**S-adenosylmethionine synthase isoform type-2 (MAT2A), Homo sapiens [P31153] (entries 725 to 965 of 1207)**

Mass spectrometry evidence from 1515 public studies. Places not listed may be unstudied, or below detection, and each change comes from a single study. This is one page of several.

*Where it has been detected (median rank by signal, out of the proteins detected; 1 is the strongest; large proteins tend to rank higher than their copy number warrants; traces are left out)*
semen: rank 810 of 1800 (1 study)
peripheral blood AML blasts: rank 1400 of 5500 (1 study)
hepatic stellate cells: rank 1500 of 6400 (1 study)
striatum: rank 560 of 840 (1 study)
cerebellum: rank 1200 of 3700 (5 studies, 720 to 1300)
HEK293T cells (Homo sapiens with Human immunodeficiency virus 1): rank 580 of 890 (1 study)
OSU-CLL cells: rank 560 of 840 (1 study)
air-liquid interface bronchial epithelial cultures (Homo sapiens with Rhinovirus C): rank 850 of 1900 (1 study)
pancreatic tumor stroma: rank 850 of 1900 (1 study)
breast lobules: rank 580 of 900 (1 study)
follicular fluid: rank 610 of 980 (1 study)
prostate: rank 980 of 2500 (3 studies, 760 to 1100)
ovary: rank 1200 of 3600 (2 studies, 900 to 1400)
terminal ileum: rank 760 of 1500 (1 study)
epidermal keratinocytes: rank 1100 of 3400 (2 studies, 810 to 1500)
gastric tumor tissue immune cells: rank 790 of 1600 (1 study)
germinal vesicle oocytes: rank 1500 of 6000 (1 study)
lung airway cells: rank 760 of 1500 (1 study)
OV231 cells: rank 1700 of 7200 (1 study)
VM-Cub-1 cells: rank 980 of 2400 (1 study)
TIG-3 cells: rank 1600 of 6700 (1 study)
interventricular septum: rank 1500 of 5400 (1 study)
esophagus: rank 1100 of 2800 (6 studies, 440 to 1300)
epidermis: rank 950 of 2300 (3 studies, 580 to 1100)
CD4+CCR6+ T cells: rank 1400 of 5000 (1 study)
intestinal organoid monolayers (Homo sapiens with microbial community): rank 1600 of 6300 (1 study)
skeletal muscle myotubes: rank 1200 of 3400 (2 studies, 1100 to 1200)
intestinal epithelial cell monolayers: rank 1500 of 5500 (1 study)
glioblastoma primary cells: rank 1100 of 3200 (1 study)
CuFi-5 cells: rank 1200 of 3700 (1 study)
sonicate fluid: rank 640 of 1000 (1 study)
menstrual blood-derived mesenchymal stem cells: rank 730 of 1300 (1 study)
induced hepatocytes: rank 1600 of 5900 (1 study)
craniopharyngioma: rank 1200 of 3600 (1 study)
bone marrow reticulocytes: rank 860 of 1700 (1 study)
motor cortex: rank 1100 of 3000 (1 study)
RH36 cells: rank 1300 of 4300 (1 study)
infrarenal aorta: rank 1000 of 2300 (1 study)
left ventricle myocardium: rank 1100 of 2700 (2 studies)
differentiated SH-SY5Y cells: rank 760 of 1300 (1 study)
placental villi (Homo sapiens with Zika virus): rank 1200 of 3200 (1 study)
gastric tumor tissue: rank 800 of 1500 (1 study)
gingival crevicular fluid (Homo sapiens with microbial community): rank 1000 of 2500 (1 study)
HepAD38 cells: rank 1400 of 4400 (1 study)
pelvis bone marrow: rank 1600 of 5500 (1 study)
melanoma tumor: rank 1100 of 2700 (1 study)
HSC-6 cells: rank 1200 of 3200 (1 study)
HFE145 cells: rank 1000 of 2400 (1 study)
tear fluid and conjunctival cells: rank 700 of 1100 (1 study)
colon submucosa/wall: rank 1200 of 3000 (1 study)
thyroid: rank 940 of 1900 (3 studies, 930 to 980)
sweat: rank 660 of 940 (1 study)
Huh7 cells (Homo sapiens with Dengue virus): rank 920 of 1800 (1 study)
myospheres: rank 1100 of 2500 (1 study)
middle temporal gyrus: rank 1200 of 3200 (1 study)
monocytes: rank 1200 of 2900 (4 studies, 640 to 1400)
Patu-T cells: rank 1100 of 2800 (1 study)
prefrontal cortex: rank 880 of 1600 (3 studies, 230 to 1000)
hepatocytes: rank 1300 of 3500 (7 studies, 770 to 2300)
HBLAK cells: rank 1100 of 2400 (1 study)
B cells: rank 1200 of 2900 (3 studies, 860 to 3400)
tubulointerstitium: rank 790 of 1300 (1 study)
soleus muscle: rank 1500 of 4700 (2 studies, 1300 to 1700)
reticulocytes: rank 760 of 1200 (1 study)
colon mucosa: rank 1400 of 3700 (4 studies, 1000 to 1600)
oocytes: rank 980 of 1900 (1 study)
subcutaneous adipose tissue: rank 1200 of 3100 (4 studies, 870 to 1500)
intervertebral disc: rank 830 of 1400 (1 study)
sensorimotor cortex: rank 1300 of 3200 (1 study)
placental villi: rank 1300 of 3200 (1 study)
ileal surface epithelium: rank 730 of 1100 (1 study)
liver spheroids: rank 1700 of 5900 (1 study)
regulatory T cells: rank 1300 of 3100 (1 study)
3D intestinal model: rank 740 of 1100 (1 study)
vertebra bone marrow: rank 1700 of 5400 (1 study)
ReN-derived astrocytes: rank 1100 of 2300 (1 study)
meningioma: rank 1000 of 2100 (1 study)
SGBS preadipocytes: rank 1200 of 2600 (1 study)
HCA2 fibroblasts: rank 1000 of 2000 (1 study)
endometrial stromal cells: rank 820 of 1300 (1 study)
lung alveoli: rank 950 of 1700 (1 study)
teratoma: rank 1400 of 3400 (1 study)
mature scar: rank 870 of 1400 (1 study)
metastatic tumor: rank 1100 of 2100 (1 study)
proximal tubular epithelial cells: rank 1900 of 6400 (1 study)
3D intestinal model (Homo sapiens with Entamoeba histolytica): rank 830 of 1200 (1 study)
RERF-LC-KJ cells: rank 1400 of 3300 (1 study)
glomerulus: rank 1300 of 2900 (2 studies, 1200 to 1400)
breast cell lines: rank 1200 of 2300 (1 study)
surgical drain fluid: rank 990 of 1700 (1 study)
synovial membrane: rank 2000 of 7000 (1 study)
amniotic fluid cells: rank 1300 of 2700 (1 study)
thrombus: rank 1200 of 2300 (1 study)
alveoli: rank 920 of 1400 (1 study)
ABC-1 cells: rank 1400 of 3300 (1 study)
MCF7-TR cells: rank 1400 of 3100 (1 study)
fibroblastic foci: rank 1100 of 2000 (2 studies, 790 to 1400)
skull bone marrow: rank 1600 of 4300 (1 study)
temporal cortex: rank 1700 of 4800 (2 studies, 1600 to 1800)
blood neutrophils: rank 1600 of 3900 (8 studies, middle half 1200 to 1700)
skeletal muscle: rank 1200 of 2400 (13 studies, middle half 830 to 1400)
temporal artery: rank 1700 of 4200 (1 study)
conventional CD4+ T cells: rank 1400 of 3000 (1 study)
intestine: rank 1200 of 2200 (1 study)
skeletal muscle fibers: rank 1200 of 2300 (4 studies, 240 to 1500)
hepatocyte spheroids: rank 1500 of 3200 (3 studies, 1200 to 1900)
monocytes (Homo sapiens with Zika virus): rank 1400 of 2800 (1 study)
visceral adipose tissue: rank 1200 of 2300 (3 studies, 760 to 1500)
meninges: rank 1400 of 2800 (2 studies, 1200 to 1600)
gastric tumor stroma: rank 1000 of 1500 (1 study)
right atrial appendage: rank 1700 of 3900 (1 study)
skull: rank 1700 of 4200 (2 studies, 1400 to 2100)
CD3+ T cells: rank 1500 of 3100 (1 study)
bronchoalveolar lavage fluid: rank 1500 of 3200 (2 studies, 1100 to 2000)
BJ fibroblasts: rank 1300 of 2500 (1 study)
trigeminal ganglion: rank 1300 of 2300 (1 study)
right ventricle myocardium: rank 1400 of 2600 (1 study)
iPSC-derived cardioids: rank 1800 of 4600 (1 study)
neutrophils: rank 1500 of 3100 (4 studies, 860 to 2000)
anus: rank 1400 of 2600 (1 study)
carotid atherosclerotic plaque: rank 1900 of 4400 (1 study)
occipital artery: rank 1800 of 4200 (1 study)
myocardium: rank 1500 of 2800 (1 study)
HepaRG cells: rank 1400 of 2200 (3 studies, 1100 to 1500)
pancreatic stroma: rank 1300 of 2000 (1 study)
seminal vesicle: rank 1300 of 1800 (1 study)
platelets: rank 1800 of 3300 (4 studies, 1300 to 2300)
femoral artery: rank 1800 of 3600 (1 study)
VL-17A cells: rank 2400 of 6100 (1 study)
muscle-tendon tissue: rank 1700 of 3000 (1 study)
anterior lens capsule: rank 2300 of 5500 (1 study)
intracellular in epithelial cells (Pseudomonas aeruginosa with Homo sapiens): rank 2300 of 4200 (1 study)
HFF cells infected with parasites (Toxoplasma gondii with Homo sapiens): rank 2200 of 4000 (1 study)
N/TERT-1 keratinocytes: rank 3400 of 6900 (1 study)
bile duct: rank 2900 of 4600 (1 study)

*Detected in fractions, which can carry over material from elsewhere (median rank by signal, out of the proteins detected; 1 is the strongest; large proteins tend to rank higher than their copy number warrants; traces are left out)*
IMR-90 cells, soluble fraction: rank 260 of 7100 (1 study)
LS1034 cells, culture medium: rank 240 of 5700 (1 study)
HEK293 cells, cytosol: rank 190 of 3500 (1 study)
BLaER1 cells, chromatin: rank 230 of 4800 (1 study)
angular gyrus, sarkosyl-insoluble fraction: rank 320 of 7500 (1 study)
fibroblasts, cytosol (Homo sapiens with Murine respirovirus): rank 290 of 5900 (1 study)
MEG-01 cells, secretome: rank 180 of 2300 (1 study)
THP-1 cells, culture medium: rank 170 of 2000 (1 study)
fibroblasts, cytosol: rank 310 of 6100 (1 study)
MIA PaCa-2 cells, soluble fraction: rank 180 of 2000 (1 study)
SW480 cells, culture medium: rank 250 of 3700 (2 studies, 210 to 290)
LoVo cells, culture medium: rank 200 of 2100 (1 study)
HEK293F cells, cytoplasm: rank 340 of 5700 (1 study)
T128 cells, cell surface: rank 250 of 2800 (1 study)
K562 cells, NP-40-soluble fraction: rank 380 of 5400 (1 study)
C-33 A cells, cytoplasm: rank 260 of 2300 (1 study)
HEK293 cells, soluble fraction: rank 360 of 4300 (1 study)
HCT116 cells, cytoplasm: rank 310 of 3000 (2 studies, 220 to 390)
fibroblasts, culture medium: rank 240 of 1700 (1 study)
Brodmann area 39 cortex, sarkosyl-insoluble fraction: rank 210 of 1200 (1 study)
retina, lysis buffer extract: rank 400 of 4400 (1 study)
MDA-MB-231 cells, cytosol: rank 400 of 4200 (1 study)
HEK293T cells, microsomes: rank 510 of 6400 (1 study)
glioblastoma cells, culture medium: rank 310 of 2300 (2 studies, 230 to 390)
kidney organoids, extracellular matrix: rank 390 of 3500 (1 study)
HT-29 cells, culture medium: rank 300 of 2200 (1 study)
COLO 205 cells, culture medium: rank 310 of 2200 (1 study)
foreskin fibroblasts, cytoplasm: rank 510 of 5900 (1 study)
pancreatic ductal adenocarcinoma cells, secretome: rank 370 of 3100 (1 study)
breast cancer cell lines, culture medium: rank 270 of 1500 (1 study)
WI-26 fibroblasts, culture medium: rank 320 of 2000 (1 study)
HEK293F cells, cytosol: rank 380 of 2900 (1 study)
pancreatic cancer cell lines, culture medium: rank 460 of 4100 (1 study)
MCF-7 cells, culture medium: rank 180 of 580 (1 study)
brain microvascular endothelial cells, culture medium: rank 300 of 1700 (1 study)
kidney organoids, cellular fraction: rank 470 of 4100 (1 study)
bronchial epithelial cells, mucus: rank 460 of 4000 (1 study)
H1650 cells, culture medium: rank 200 of 730 (1 study)
A431 cells, culture medium: rank 250 of 1100 (1 study)
kidney tubulointerstitium, extracellular matrix-enriched fraction: rank 290 of 1500 (1 study)
HEK293T cells, REEP5-positive ER membrane vesicles: rank 450 of 3700 (1 study)
H1703 cells, culture medium: rank 250 of 1100 (1 study)
MDA-MB-231 cells, sheddome supernatant: rank 340 of 2100 (1 study)
colorectal cancer cell lines, culture medium: rank 480 of 4100 (1 study)
MIA PaCa-2 cells, culture medium: rank 380 of 2600 (2 studies, 320 to 450)
lung cancer cell lines, culture medium: rank 500 of 4100 (1 study)
hippocampus, lysis buffer extract: rank 510 of 4300 (1 study)
RKO cells, culture medium: rank 370 of 2200 (1 study)
MDA-MB-231 cells, culture medium: rank 400 of 2500 (2 studies, 240 to 550)
HPDE cells, culture medium: rank 360 of 2000 (1 study)
liver, RIPA-insoluble fraction: rank 320 of 1600 (1 study)
HCT116 cells, culture medium: rank 400 of 2400 (2 studies, 350 to 450)
MHCCLM3 cells, extracellular vesicles: rank 320 of 1500 (1 study)
PANC-1 cells, culture medium: rank 440 of 2800 (1 study)
H522 cells, culture medium: rank 300 of 1300 (1 study)
nasal epithelial cells, mucus: rank 530 of 4000 (1 study)
SW480 cells, extracellular vesicles: rank 380 of 2000 (1 study)
SiHa cells, cytoplasm: rank 400 of 2200 (1 study)
U937 cells, culture medium: rank 400 of 2100 (1 study)
NGP cells, plasma membrane: rank 660 of 5500 (1 study)
THP-1 macrophages, culture medium: rank 320 of 1200 (1 study)
SUIT-2 cells, culture medium: rank 390 of 1900 (1 study)
MHCC97L cells, extracellular vesicles: rank 350 of 1500 (1 study)
Huh7 cells, cytoplasm: rank 700 of 5700 (1 study)
HaCaT cells, culture medium: rank 310 of 1100 (1 study)
naive pluripotent stem cells, chromatin: rank 700 of 5600 (1 study)
SU-DHL-5 cells, chromatin: rank 550 of 3400 (1 study)
Expi293F cells, extracellular vesicles: rank 500 of 2900 (1 study)
HUVEC, culture medium: rank 530 of 3100 (1 study)
A549 cells, late endosomes (Homo sapiens with Influenza A virus): rank 810 of 7200 (1 study)
fetal cortex cerebroids, cellular CHAPS-soluble fraction: rank 490 of 2700 (1 study)
COLO 205 cells, extracellular vesicles: rank 440 of 2100 (1 study)
SHEP21N cells, membranes: rank 540 of 3200 (1 study)
HBEC34-KT cells, culture medium: rank 680 of 5000 (1 study)
MOLM-14 cells, extracellular vesicles: rank 510 of 2800 (1 study)
middle frontal gyrus, membranes: rank 400 of 1700 (1 study)
H1975 cells, culture medium: rank 340 of 1200 (1 study)
HS-5 cells, culture medium: rank 430 of 1900 (1 study)
seminal plasma, extracellular vesicles: rank 480 of 2200 (1 study)
LoVo cells, extracellular vesicles: rank 450 of 2000 (1 study)
blood serum, depleted of abundant proteins: rank 360 of 1200 (1 study)
MCF-7 cells, extracellular vesicles: rank 500 of 2300 (2 studies, 430 to 580)
colorectal cancer organoids, culture medium: rank 640 of 3700 (1 study)
HD-MB03 cells, nucleus: rank 490 of 2200 (1 study)
apoptotic bodies, extracellular vesicles: rank 500 of 2200 (1 study)
retina, RIPA buffer extract: rank 730 of 4600 (1 study)
BEAS-2B cells, cytoplasm: rank 670 of 3800 (1 study)
HT-29 cells, extracellular vesicles: rank 520 of 2300 (1 study)
cancer-associated fibroblasts, culture medium: rank 690 of 4100 (1 study)
PANC-1 cells, extracellular vesicles: rank 550 of 2500 (1 study)
umbilical vein endothelial cells, mitochondria (Homo sapiens with Acinetobacter baumannii): rank 550 of 2600 (1 study)
KM12L4a cells, culture medium: rank 590 of 2700 (1 study)
spinal cord, synaptoneurosomes: rank 880 of 5500 (1 study)
IMR-90 cells, insoluble fraction: rank 1000 of 7300 (1 study)
Man-13 embryonic stem cells, culture medium: rank 580 of 2300 (1 study)
cerebral cortex, synaptoneurosomes: rank 890 of 5400 (1 study)
Caco-2 cells, culture medium: rank 570 of 2200 (1 study)
3D bone model, culture medium: rank 580 of 2300 (1 study)
engineered vascular tissue, soluble extract: rank 1100 of 8100 (1 study)
HEK293T cells, FUS droplets: rank 600 of 2400 (1 study)
neuroblastoma xenograft, plasma membrane: rank 830 of 4300 (1 study)
SH-SY5Y cells, extracellular neuromelanin-like granules: rank 560 of 1900 (1 study)
engineered vascular tissue, ECM-enriched extract (guanidine): rank 1200 of 7800 (1 study)
AMO-1 cells, cell surface: rank 630 of 2200 (1 study)
P493-6 cells, membranes: rank 720 of 2700 (1 study)
HCT116 cells, nucleus: rank 820 of 3500 (1 study)